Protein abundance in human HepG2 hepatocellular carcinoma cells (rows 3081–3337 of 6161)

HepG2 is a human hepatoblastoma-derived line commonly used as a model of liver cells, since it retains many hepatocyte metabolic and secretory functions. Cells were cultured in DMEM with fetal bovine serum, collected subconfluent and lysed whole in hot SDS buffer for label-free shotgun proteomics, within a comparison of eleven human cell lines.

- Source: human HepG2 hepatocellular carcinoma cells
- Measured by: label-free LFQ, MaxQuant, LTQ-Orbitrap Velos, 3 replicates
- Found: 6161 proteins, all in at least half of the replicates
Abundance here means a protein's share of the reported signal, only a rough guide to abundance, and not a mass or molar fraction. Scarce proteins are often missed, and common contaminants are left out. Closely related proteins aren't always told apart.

3081. DUSP12 Dual specificity protein phosphatase 12: 32 ppm
3082. CA13 Carbonic anhydrase 13: 32 ppm
3083. COMMD8 COMM domain-containing protein 8: 32 ppm
3084. WDR48 WD repeat-containing protein 48: 32 ppm
3085. MBOAT7 Membrane-bound acylglycerophosphatidylinositol O-acyltransferase MBOAT7: 32 ppm
3086. RBBP5 Retinoblastoma-binding protein 5: 32 ppm
3087. COA3 Cytochrome c oxidase assembly factor 3 homolog, mitochondrial: 32 ppm
3088. CTBS Di-N-acetylchitobiase: 32 ppm
3089. SRPK2 SRSF protein kinase 2: 32 ppm
3090. ASF1A Histone chaperone ASF1A: 32 ppm
3091. ACOT13 Acyl-coenzyme A thioesterase 13: 32 ppm
3092. PDE6D Retinal rod rhodopsin-sensitive cGMP 3',5'-cyclic phosphodiesterase subunit delta: 32 ppm
3093. POLR2G DNA-directed RNA polymerase II subunit RPB7: 32 ppm
3094. RRM2 Ribonucleoside-diphosphate reductase subunit M2: 32 ppm
3095. ECSIT Evolutionarily conserved signaling intermediate in Toll pathway, mitochondrial: 32 ppm
3096. RAB5B Ras-related protein Rab-5B: 32 ppm
3097. ZNF598 E3 ubiquitin-protein ligase ZNF598: 32 ppm
3098. CHD1L Chromodomain-helicase-DNA-binding protein 1-like: 32 ppm
3099. WBP4 WW domain-binding protein 4: 32 ppm
3100. SFXN2 Sideroflexin-2: 32 ppm
3101. ERC1 ELKS/Rab6-interacting/CAST family member 1: 32 ppm
3102. GAN Gigaxonin: 32 ppm
3103. NELFE Negative elongation factor E: 32 ppm
3104. EDF1 Endothelial differentiation-related factor 1: 32 ppm
3105. TEX2 Testis-expressed protein 2: 32 ppm
3106. RPL37 Large ribosomal subunit protein eL37: 32 ppm
3107. TUBB4A Tubulin beta-4A chain: 32 ppm
3108. CCDC43 Coiled-coil domain-containing protein 43: 31 ppm
3109. SAR1B Small COPII coat GTPase SAR1B: 31 ppm
3110. POLR3E DNA-directed RNA polymerase III subunit RPC5: 31 ppm
3111. HELZ Probable helicase with zinc finger domain: 31 ppm
3112. HAX1 HCLS1-associated protein X-1: 31 ppm
3113. REEP5 Receptor expression-enhancing protein 5: 31 ppm
3114. VASP Vasodilator-stimulated phosphoprotein: 31 ppm
3115. FN3KRP Ketosamine-3-kinase: 31 ppm
3116. STXBP1 Syntaxin-binding protein 1: 31 ppm
3117. PTP4A1 Protein tyrosine phosphatase type IVA 1: 31 ppm, found in 2 of 3
3118. MYO9B Unconventional myosin-IXb: 31 ppm
3119. RABEPK Rab9 effector protein with kelch motifs: 31 ppm
3120. PKN1 Serine/threonine-protein kinase N1: 31 ppm
3121. PANK2 Pantothenate kinase 2, mitochondrial: 31 ppm
3122. RIOK1 Serine/threonine-protein kinase RIO1: 31 ppm
3123. CZIB CXXC motif containing zinc binding protein: 31 ppm
3124. EPB41L5 Band 4.1-like protein 5: 31 ppm
3125. LRIF1 Ligand-dependent nuclear receptor-interacting factor 1: 31 ppm
3126. Q5DNC6 Ser/thr protein kinase Emk1/MARK2 isoform EMK1A: 31 ppm
3127. BLM RecQ-like DNA helicase BLM: 31 ppm
3128. TEX264 Testis-expressed protein 264: 31 ppm
3129. EPB41L1 Band 4.1-like protein 1: 31 ppm
3130. NCK1 SH2/SH3 adapter protein NCK1: 31 ppm
3131. MKI67 Proliferation marker protein Ki-67: 31 ppm
3132. GGCX Vitamin K-dependent gamma-carboxylase: 31 ppm
3133. DAXX Death domain-associated protein 6: 31 ppm
3134. PLXNB1 Plexin-B1: 31 ppm
3135. SAAL1 Protein SAAL1: 31 ppm
3136. ITPK1 Inositol-tetrakisphosphate 1-kinase: 31 ppm
3137. RAB4A Ras-related protein Rab-4A: 31 ppm
3138. IWS1 Protein IWS1 homolog: 31 ppm
3139. DHODH Dihydroorotate dehydrogenase (quinone), mitochondrial: 31 ppm
3140. CCNK Cyclin-K: 31 ppm
3141. GNG5 Guanine nucleotide-binding protein G(I)/G(S)/G(O) subunit gamma-5: 31 ppm
3142. DUT Deoxyuridine 5'-triphosphate nucleotidohydrolase, mitochondrial: 31 ppm
3143. SURF6 Surfeit locus protein 6: 31 ppm
3144. RPA2 Replication protein A 32 kDa subunit: 31 ppm
3145. GIT2 ARF GTPase-activating protein GIT2: 31 ppm
3146. EFL1 Elongation factor-like GTPase 1: 31 ppm
3147. IMP3 U3 small nucleolar ribonucleoprotein protein IMP3: 31 ppm
3148. SUZ12 Polycomb protein SUZ12: 31 ppm
3149. PLCD1 1-phosphatidylinositol 4,5-bisphosphate phosphodiesterase delta-1: 31 ppm
3150. THG1L Probable tRNA(His) guanylyltransferase: 31 ppm
3151. GCC1 GRIP and coiled-coil domain-containing protein 1: 31 ppm
3152. AIF1L Allograft inflammatory factor 1-like: 31 ppm
3153. PARL Presenilin-associated rhomboid-like protein, mitochondrial: 31 ppm
3154. PLCG2 1-phosphatidylinositol 4,5-bisphosphate phosphodiesterase gamma-2: 31 ppm
3155. PITHD1 PITH domain-containing protein 1: 31 ppm
3156. CHM Rab proteins geranylgeranyltransferase component A 1: 31 ppm
3157. MGRN1 E3 ubiquitin-protein ligase MGRN1: 31 ppm
3158. CCDC25 Coiled-coil domain-containing protein 25: 31 ppm
3159. ARFIP1 Arfaptin-1: 30 ppm
3160. URB2 Unhealthy ribosome biogenesis protein 2 homolog: 30 ppm
3161. VPS28 Vacuolar protein sorting-associated protein 28 homolog: 30 ppm
3162. SPATA20 Spermatogenesis-associated protein 20: 30 ppm
3163. SCARB1 Scavenger receptor class B member 1: 30 ppm
3164. DAGLB Diacylglycerol lipase-beta: 30 ppm
3165. RTF2 Replication termination factor 2: 30 ppm
3166. ERCC1 DNA excision repair protein ERCC-1: 30 ppm
3167. KLC2 Kinesin light chain 2: 30 ppm
3168. TBC1D5 TBC1 domain family member 5: 30 ppm
3169. CDC42BPB Serine/threonine-protein kinase MRCK beta: 30 ppm
3170. SRSF3 Serine/arginine-rich splicing factor 3: 30 ppm
3171. ABCF3 ATP-binding cassette sub-family F member 3: 30 ppm
3172. USP8 Ubiquitin carboxyl-terminal hydrolase 8: 30 ppm
3173. RNF31 E3 ubiquitin-protein ligase RNF31: 30 ppm
3174. PTOV1 Prostate tumor-overexpressed gene 1 protein: 30 ppm
3175. KTI12 Protein KTI12 homolog: 30 ppm
3176. GTF2E1 General transcription factor IIE subunit 1: 30 ppm
3177. MRPS16 Small ribosomal subunit protein bS16m: 30 ppm
3178. TTC7B Tetratricopeptide repeat protein 7B: 30 ppm
3179. PPP1CB Serine/threonine-protein phosphatase PP1-beta catalytic subunit: 30 ppm
3180. MARCKS Myristoylated alanine-rich C-kinase substrate: 30 ppm
3181. HSPA13 Heat shock 70 kDa protein 13: 30 ppm
3182. UBAP2 Ubiquitin-associated protein 2: 30 ppm
3183. ARHGAP35 Rho GTPase-activating protein 35: 30 ppm
3184. TMEM38B Trimeric intracellular cation channel type B: 30 ppm
3185. SKIC2 Superkiller complex protein 2: 30 ppm
3186. B3GLCT Beta-1,3-glucosyltransferase: 30 ppm
3187. ZFPL1 Zinc finger protein-like 1: 30 ppm
3188. NSD3 Histone-lysine N-methyltransferase NSD3: 30 ppm
3189. GSDME Gasdermin-E: 30 ppm
3190. RBM15B Putative RNA-binding protein 15B: 30 ppm
3191. CRELD2 Protein disulfide isomerase CRELD2: 30 ppm
3192. IMPDH1 Inosine-5'-monophosphate dehydrogenase 1: 30 ppm
3193. CRIP1 Cysteine-rich protein 1: 30 ppm
3194. H1-10 Histone H1.10: 30 ppm
3195. HEATR5B HEAT repeat-containing protein 5B: 30 ppm
3196. EEF1A2 Elongation factor 1-alpha 2: 30 ppm
3197. HEATR5A HEAT repeat-containing protein 5A: 30 ppm
3198. AGRN Agrin: 30 ppm
3199. PTPRK Receptor-type tyrosine-protein phosphatase kappa: 30 ppm
3200. UBL4A Ubiquitin-like protein 4A: 30 ppm
3201. PEF1 Peflin: 30 ppm
3202. PPP2R1B Serine/threonine-protein phosphatase 2A 65 kDa regulatory subunit A beta isoform: 30 ppm
3203. COX15 Heme A synthase COX15: 29 ppm
3204. KIN DNA/RNA-binding protein KIN17: 29 ppm
3205. KNTC1 Kinetochore-associated protein 1: 29 ppm
3206. MFN2 Mitofusin-2: 29 ppm
3207. TMX4 Thioredoxin-related transmembrane protein 4: 29 ppm
3208. DCK Deoxycytidine kinase: 29 ppm
3209. GPN1 GPN-loop GTPase 1: 29 ppm
3210. NOB1 RNA-binding protein NOB1: 29 ppm
3211. SMC6 Structural maintenance of chromosomes protein 6: 29 ppm
3212. BAG3 BAG family molecular chaperone regulator 3: 29 ppm
3213. TAP2 Antigen peptide transporter 2: 29 ppm
3214. HS2ST1 Heparan sulfate 2-O-sulfotransferase 1: 29 ppm
3215. EMC2 ER membrane protein complex subunit 2: 29 ppm
3216. ERBB2 Receptor tyrosine-protein kinase erbB-2: 29 ppm
3217. PPIH Peptidyl-prolyl cis-trans isomerase H: 29 ppm
3218. MMAB Corrinoid adenosyltransferase MMAB: 29 ppm
3219. SRRM1 Serine/arginine repetitive matrix protein 1: 29 ppm
3220. KAT8 Histone acetyltransferase KAT8: 29 ppm
3221. HBS1L HBS1-like protein: 29 ppm
3222. APIP Methylthioribulose-1-phosphate dehydratase: 29 ppm
3223. FKBP14 Peptidyl-prolyl cis-trans isomerase FKBP14: 29 ppm
3224. NDUFV2 NADH dehydrogenase [ubiquinone] flavoprotein 2, mitochondrial: 29 ppm
3225. RPS29 Small ribosomal subunit protein uS14: 29 ppm
3226. PYM1 Partner of Y14 and mago: 29 ppm
3227. NUFIP2 FMR1-interacting protein NUFIP2: 29 ppm
3228. COPS8 COP9 signalosome complex subunit 8: 29 ppm
3229. SPECC1L Cytospin-A: 29 ppm
3230. LAD1 Ladinin-1: 29 ppm
3231. POLDIP3 Polymerase delta-interacting protein 3: 29 ppm
3232. MLH1 DNA mismatch repair protein Mlh1: 29 ppm
3233. HTRA2 Serine protease HTRA2, mitochondrial: 29 ppm
3234. RPF1 Ribosome production factor 1: 29 ppm
3235. TMLHE Trimethyllysine dioxygenase, mitochondrial: 29 ppm
3236. SNX30 Sorting nexin-30: 29 ppm
3237. BCKDHB 2-oxoisovalerate dehydrogenase subunit beta, mitochondrial: 29 ppm
3238. PFN2 Profilin-2: 29 ppm
3239. NEMF Ribosome quality control complex subunit NEMF: 29 ppm
3240. PPOX Protoporphyrinogen oxidase: 29 ppm
3241. SPG21 Maspardin: 29 ppm
3242. AGXT Alanine--glyoxylate aminotransferase: 29 ppm
3243. SLC27A4 Long-chain fatty acid transport protein 4: 29 ppm
3244. SELENOT Thioredoxin reductase-like selenoprotein T: 29 ppm
3245. CIAO2A Cytosolic iron-sulfur assembly component 2A: 29 ppm
3246. BABAM2 BRISC and BRCA1-A complex member 2: 29 ppm
3247. COX14 Cytochrome c oxidase assembly protein COX14: 29 ppm, found in 2 of 3
3248. PDAP1 28 kDa heat- and acid-stable phosphoprotein: 29 ppm
3249. ITM2C Integral membrane protein 2C: 29 ppm
3250. SYVN1 E3 ubiquitin-protein ligase synoviolin: 29 ppm
3251. ZGPAT Zinc finger CCCH-type with G patch domain-containing protein: 29 ppm
3252. POLB DNA polymerase beta: 29 ppm
3253. PPFIA1 Liprin-alpha-1: 29 ppm
3254. UBE2G2 Ubiquitin-conjugating enzyme E2 G2: 29 ppm
3255. GSTM2 Glutathione S-transferase Mu 2: 29 ppm
3256. COX7A2L Cytochrome c oxidase subunit 7A2-like, mitochondrial: 28 ppm
3257. PSMG2 Proteasome assembly chaperone 2: 28 ppm
3258. MED17 Mediator of RNA polymerase II transcription subunit 17: 28 ppm
3259. ACOT8 Acyl-coenzyme A thioesterase 8: 28 ppm
3260. NSMCE3 Non-structural maintenance of chromosomes element 3 homolog: 28 ppm
3261. SIRT3 NAD-dependent protein deacetylase sirtuin-3, mitochondrial: 28 ppm
3262. NISCH Nischarin: 28 ppm
3263. EML2 Echinoderm microtubule-associated protein-like 2: 28 ppm
3264. HS1BP3 HCLS1-binding protein 3: 28 ppm
3265. UTP23 rRNA-processing protein UTP23 homolog: 28 ppm
3266. KIAA2013 Uncharacterized protein KIAA2013: 28 ppm
3267. NENF Neudesin: 28 ppm
3268. ZNF512 Zinc finger protein 512: 28 ppm
3269. PPP1R10 Serine/threonine-protein phosphatase 1 regulatory subunit 10: 28 ppm
3270. RAP1A Ras-related protein Rap-1A: 28 ppm
3271. MAPKAPK2 MAP kinase-activated protein kinase 2: 28 ppm
3272. EPS8 Epidermal growth factor receptor kinase substrate 8: 28 ppm
3273. GTPBP3 5-taurinomethyluridine-[tRNA] synthase subunit GTPB3, mitochondrial: 28 ppm
3274. TMEM167A Protein kish-A: 28 ppm, found in 2 of 3
3275. RTF1 RNA polymerase-associated protein RTF1 homolog: 28 ppm
3276. PIGS GPI-anchor transamidase component PIGS: 28 ppm
3277. CFDP1 Craniofacial development protein 1: 28 ppm
3278. MYL6B Myosin light chain 6B: 28 ppm
3279. LUC7L2/FMC1 Putative RNA-binding protein Luc7-like 2: 28 ppm
3280. COA6 Cytochrome c oxidase assembly factor 6 homolog: 28 ppm
3281. MYEF2 Myelin expression factor 2: 28 ppm
3282. PUDP Pseudouridine-5'-phosphatase: 28 ppm
3283. STAMBP STAM-binding protein: 28 ppm
3284. PHC2 Polyhomeotic-like protein 2: 28 ppm
3285. RABGGTB Geranylgeranyl transferase type-2 subunit beta: 28 ppm
3286. MRPS6 Small ribosomal subunit protein bS6m: 28 ppm
3287. PPIG Peptidyl-prolyl cis-trans isomerase G: 28 ppm
3288. ATG7 Ubiquitin-like modifier-activating enzyme ATG7: 28 ppm
3289. INTS13 Integrator complex subunit 13: 28 ppm
3290. TMEM30A Cell cycle control protein 50A: 28 ppm
3291. NUP43 Nucleoporin Nup43: 28 ppm
3292. BCL2L13 Bcl-2-like protein 13: 27 ppm
3293. EMC8 ER membrane protein complex subunit 8: 27 ppm
3294. TERF2IP Telomeric repeat-binding factor 2-interacting protein 1: 27 ppm
3295. ATAD2 ATPase family AAA domain-containing protein 2: 27 ppm
3296. SPTBN2 Spectrin beta chain, non-erythrocytic 2: 27 ppm
3297. SEC11C Signal peptidase complex catalytic subunit SEC11C: 27 ppm
3298. SEC14L1 SEC14-like protein 1: 27 ppm
3299. STX18 Syntaxin-18: 27 ppm
3300. LLGL2 LLGL scribble cell polarity complex component 2: 27 ppm
3301. GATB Glutamyl-tRNA(Gln) amidotransferase subunit B, mitochondrial: 27 ppm
3302. PISD Phosphatidylserine decarboxylase proenzyme, mitochondrial: 27 ppm
3303. ST7 Suppressor of tumorigenicity 7 protein: 27 ppm
3304. ARFGAP1 ADP-ribosylation factor GTPase-activating protein 1: 27 ppm
3305. LGALS3 Galectin-3: 27 ppm
3306. VPS26B Vacuolar protein sorting-associated protein 26B: 27 ppm
3307. CHKA Choline kinase alpha: 27 ppm
3308. DUSP11 RNA/RNP complex-1-interacting phosphatase: 27 ppm
3309. PI4KA Phosphatidylinositol 4-kinase alpha: 27 ppm
3310. ENY2 Transcription and mRNA export factor ENY2: 27 ppm
3311. UPF3B Regulator of nonsense transcripts 3B: 27 ppm
3312. CARS2 Probable cysteine--tRNA ligase, mitochondrial: 27 ppm
3313. HZGJ Dynein axonemal assembly factor 10: 27 ppm
3314. TOR1AIP2 Torsin-1A-interacting protein 2: 27 ppm
3315. RFC5 Replication factor C subunit 5: 27 ppm
3316. ATXN2 Ataxin-2: 27 ppm
3317. EED Polycomb protein EED: 27 ppm
3318. POLR3D DNA-directed RNA polymerase III subunit RPC4: 27 ppm
3319. POLR3C DNA-directed RNA polymerase III subunit RPC3: 27 ppm
3320. EMC4 ER membrane protein complex subunit 4: 27 ppm
3321. NFAT5 Nuclear factor of activated T-cells 5: 27 ppm
3322. ABCC4 ATP-binding cassette sub-family C member 4: 27 ppm
3323. ADISSP Adipose-secreted signaling protein: 27 ppm
3324. UBE2E3 Ubiquitin-conjugating enzyme E2 E3: 27 ppm
3325. USP3 Ubiquitin carboxyl-terminal hydrolase 3: 27 ppm
3326. OXCT1 Succinyl-CoA:3-ketoacid coenzyme A transferase 1, mitochondrial: 27 ppm
3327. SIRT5 NAD-dependent protein deacylase sirtuin-5, mitochondrial: 26 ppm
3328. GTF3C2 General transcription factor 3C polypeptide 2: 26 ppm
3329. ISG20L2 Interferon-stimulated 20 kDa exonuclease-like 2: 26 ppm
3330. CHMP6 Charged multivesicular body protein 6: 26 ppm
3331. WASHC2C WASH complex subunit 2C: 26 ppm
3332. VPS13A Intermembrane lipid transfer protein VPS13A: 26 ppm
3333. LDAH Lipid droplet-associated hydrolase: 26 ppm
3334. SUMO2 Small ubiquitin-related modifier 2: 26 ppm
3335. MAPK9 Mitogen-activated protein kinase 9: 26 ppm
3336. RIPK1 Receptor-interacting serine/threonine-protein kinase 1: 26 ppm
3337. TRMT112 Multifunctional methyltransferase subunit TRM112-like protein: 26 ppm